**ZK632.4 Probable mannose-6-phosphate isomerase, Caenorhabditis elegans**

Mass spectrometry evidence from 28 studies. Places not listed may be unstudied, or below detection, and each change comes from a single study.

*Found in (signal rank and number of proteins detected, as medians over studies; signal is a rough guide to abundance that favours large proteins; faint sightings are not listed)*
whole animal [rank 880 of 4300 (5 studies, 180 to 1800)]
dauer larva [rank 880 of 3100 (1 study)]
whole organism [rank 1200 of 4100 (6 studies, 910 to 1900)]
embryo [rank 860 of 1900 (1 study)]
whole body [rank 1400 of 5100 (9 studies, middle half 810 to 2400)]
larva [rank 1400 of 3300 (1 study)]
L4 larva [rank 1800 of 6000 (1 study)]
gravid adult [rank 1400 of 3400 (1 study)]
young adult [rank 2300 of 5200 (2 studies, 1700 to 2800)]

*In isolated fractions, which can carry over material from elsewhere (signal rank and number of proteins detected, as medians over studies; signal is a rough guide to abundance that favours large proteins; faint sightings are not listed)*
whole-animal lysate, soluble fraction [rank 360 of 4000 (1 study)]
whole animal, insoluble fraction [rank 1100 of 3900 (1 study)]

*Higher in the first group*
adult day 10 vs adult day 1 — single whole adult Caenorhabditis elegans worms — 1.7-fold (n=10)
mobility class C vs mobility class A — single whole aged Caenorhabditis elegans worms — 1.9-fold (n=10)
mobility class C vs mobility class B — single whole aged Caenorhabditis elegans worms — 1.8-fold (n=10)
day 6 vs day 0, wild type — insoluble protein aggregates from Caenorhabditis elegans — 1.7-fold (n=3)
added Sip1 vs no added chaperone — insoluble fraction of lysate from non-synchronized hsp-17 deletion Caenorhabditis elegans heated at 37 °C — 5.1-fold (n=4)
day 15 vs day 1 of adulthood, wild type — whole adult C. elegans worms — 1.6-fold (n=4)
200 µg/mL silica nanoparticles vs water mock control — whole 4-day-old adult Caenorhabditis elegans EG1285 unc-47p::GFP GABAergic reporter worms — 1.6-fold (n=6)

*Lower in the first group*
L3 larvae (exiting dauer) vs dauer larvae — whole daf-2(e1370) mutant Caenorhabditis elegans larvae — 2.9-fold (n=3)